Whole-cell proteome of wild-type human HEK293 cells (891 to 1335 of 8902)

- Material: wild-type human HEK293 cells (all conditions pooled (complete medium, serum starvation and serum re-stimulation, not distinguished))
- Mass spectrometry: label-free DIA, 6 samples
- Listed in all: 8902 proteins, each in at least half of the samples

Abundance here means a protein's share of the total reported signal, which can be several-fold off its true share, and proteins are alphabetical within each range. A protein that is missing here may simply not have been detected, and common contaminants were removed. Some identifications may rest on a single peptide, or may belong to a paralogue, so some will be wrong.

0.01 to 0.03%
- AAAS
- ABHD10
- ACAA2
- ACOT13
- ACOT7
- ACOX1
- ACSL3
- ACSL4
- ADSS2
- AGK
- AGL
- AHNAK2
- AHSA1
- AIFM1
- AIMP2
- AIP
- AKAP13
- ALDH2
- ALDH9A1
- AP1G1
- AP2S1
- AP3B1
- APP
- ASNS
- ATAD1
- ATP2B2
- ATP5MG
- ATP6V1C1
- ATP6V1H
- ATPAF1
- ATXN2L
- BAG6
- BASP1
- BCAP31
- BLVRA
- BMS1
- BUD31
- CAND2
- CAPN9
- CAPS2
- CCAR1
- CCDC124
- CCDC86
- CD2BP2
- CD320
- CD47
- CDC37
- CDC42
- CDC7
- CDK11B
- CELF2
- CENPV
- CHAF1B
- CHAMP1
- CHCHD2
- CHD3
- CHORDC1
- CHRAC1
- CKAP5
- CLIC4
- CLNS1A
- CLTB
- CNN3
- CNNM2
- CNP
- COPB1
- COPG2
- CORO1B
- CPNE3
- CPSF1
- CPSF3
- CPVL
- CRKL
- CRTAP
- CSDE1
- CSNK1G3
- CSNK2A1
- CSTB
- CSTF1
- CSTF3
- CTNNA1
- CYC1
- DBI
- DCTN2
- DDAH1
- DDX54
- DDX56
- DDX6
- DENND2A
- DGCR8
- DIABLO
- DIS3
- DLST
- DNAJA2
- DNAJB1
- DNAJC8
- DNASE2
- DNM1L
- DNM2
- DNTTIP2
- DOCK11
- DPM1
- DPY30
- DUT
- DYNLRB1
- ECH1
- ECI2
- EHD1
- EIF3D
- EIF3H
- EIF3J
- EIF3K
- EIF3L
- EIF3M
- EIF4B
- EIF4E
- EIF4G3
- EIF5
- EIF5B
- ELOB
- EMC1
- EMG1
- ENAH
- EPB41L3
- EPHB4
- EPS15L1
- ERO1A
- ESD
- ESYT1
- EXOC2
- EXOSC3
- EXOSC6
- EXOSC8
- EXOSC9
- EZR
- F11R
- FAF2
- FAM162A
- FAM83H
- FARSB
- FHAD1
- FKBP3
- FKBP9
- FLNA
- FLNB
- FMC1
- FMR1
- FSCN1
- GARS1
- GATAD2A
- GBA1
- GCN1
- GFM1
- GFUS
- GLOD4
- GLUD1
- GLYR1
- GNA11
- GNAI3
- GNAS
- GNS
- GPS1
- GRB2
- GRWD1
- GSPT1
- GSR
- H1-10
- H2AC21
- HACD3
- HADHA
- HCFC1
- HLA-A
- HM13
- HMGA1
- HMGB1
- HMGB3
- HMGN1
- HSD17B12
- HSPH1
- IDH3G
- IGF2BP3
- IMMT
- INA
- IPO5
- IQGAP1
- ITM2B
- ITM2C
- KARS1
- KCTD12
- KIF14
- KPNA1
- KPNA3
- KPNA5
- KRR1
- LAMTOR1
- LAMTOR3
- LAP3
- LARP1
- LBR
- LIG3
- LMAN2
- LSM2
- LSM4
- LSM8
- LTA4H
- LUC7L2
- LUC7L3
- MAGOH
- MAPK8IP3
- MAPRE3
- MARCKS
- MAT2B
- MB21D2
- MCCC2
- MED24
- MFN2
- MOV10
- MPP2
- MRPS23
- MRPS28
- MTA1
- MTA3
- MTG1
- MTHFD2
- MTPN
- MYEF2
- NAA15
- NAA50
- NAMPT
- NANS
- NAXE
- NBN
- NCAPD2
- NCBP1
- NCBP2
- NCOA5
- NCR3LG1
- NDUFA13
- NDUFA2
- NDUFA4
- NDUFA5
- NDUFA8
- NDUFAB1
- NDUFAF4
- NEDD8
- NIP7
- NKRF
- NOC4L
- NOL7
- NOMO2
- NOP16
- NPEPPS
- NPM3
- NRAS
- NSDHL
- NT5C
- NUDT5
- NUP133
- NUP153
- NUP160
- NUP188
- NUP205
- NUP210
- NUP214
- NUP37
- NUP54
- NUTF2
- NVL
- NXF1
- OR2T5/OR2T4/OR2T29
- OSTC
- P3H1
- PAF1
- PCBP3
- PEBP1
- PFDN2
- PFDN6
- PGLS
- PGP
- PHF6
- PIN1
- PITPNB
- PLAA
- PLOD1
- PLXNA1
- PNPT1
- POLDIP2
- POLDIP3
- POLR1A
- POLR2B
- POLR2C
- POR
- PPARGC1A
- PPIC
- PPIF
- PPIH
- PPIL1
- PPP2R5C
- PQBP1
- PREPL
- PRKAR2A
- PRMT5
- PSAT1
- PSMB2
- PSMC1
- PSMC5
- PSMC6
- PSMD2
- PSMD7
- PSME1
- PSME3
- PTPRF
- PTPRH
- PUM3
- PYCR1
- PYCR2
- QARS1
- RAB10
- RAB14
- RAB18
- RAB21
- RAB5C
- RAB9A
- RAD21
- RAE1
- RALB
- RBBP6
- RBM10
- RBM12B
- RBM15
- RCL1
- RDH11
- REEP5
- RILPL1
- RNF2
- RPA3
- RPL10
- RPL29
- RPRD1A
- RPS6KA5
- RRP12
- RRP15
- RRP9
- RTF1
- RTN3
- S100A10
- SAE1
- SAR1A
- SBDS
- SCARB2
- SCML2
- SDHA
- SELENOP
- SEPTIN2
- SERINC1
- SF3A2
- SF3B4
- SGTA
- SLC12A2
- SLC25A13
- SLC26A6
- SLIRP
- SMARCB1
- SMC3
- SNRPB2
- SNRPC
- SNX3
- SPEN
- SPTBN1
- SQSTM1
- SRCAP
- SRP68
- SRP72
- SRPRB
- SSR4
- STAG2
- STAU1
- STRBP
- STT3B
- SUGP2
- SUPT5H
- SUPT6H
- SURF6
- SYMPK
- TAF2
- TBC1D15
- TBL3
- TECR
- TFAM
- THOC3
- THOC5
- TIMM44
- TIMM50
- TIMM8A
- TIMM8B
- TIMM9
- TM9SF3
- TMED10
- TMEM11
- TMEM33
- TMOD1
- TOMM20
- TOMM22
- TOMM6
- TOMM70
- TP53
- TPR
- TPX2
- TRAPPC8
- TRIO
- TTLL5
- TUBA3C/TUBA3D
- TUBB6
- TUT4
- TXNL1
- UBA2
- UBA3
- UBAP2L
- UBE2D3
- UFD1
- UFL1
- UQCR11
- UQCRB
- UQCRC2
- USP14
- USP5
- UTP18
- UTP4
- VAMP7
- VBP1
- VPS26A
- VPS4B
- VTA1
- WBP11
- WDR6
- WDR75
- WDR82
- XRCC1
- XRN2
- YLPM1
- YTHDC1
- YWHAH
- ZIC5
- ZMPSTE24
- ZNF207